== Phosphatidyl-N-methylethanolamine N-methyltransferase (cho1) in Schizosaccharomyces pombe ==

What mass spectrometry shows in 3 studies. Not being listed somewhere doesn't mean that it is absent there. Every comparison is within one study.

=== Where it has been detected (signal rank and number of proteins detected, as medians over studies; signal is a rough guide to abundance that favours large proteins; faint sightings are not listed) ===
  cultured cells — #1400 of 3000 (2 studies, 1300 to 1600)

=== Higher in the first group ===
  Schizosaccharomyces pombe whole-cell lysates; phosphate-free medium for 4 h vs before starvation: 1.8×
  Schizosaccharomyces pombe whole-cell lysates; phosphate-free medium for 8 h vs before starvation: 1.9×
  Schizosaccharomyces pombe whole-cell lysates; phosphate-free medium for 12 h vs before starvation: 1.9×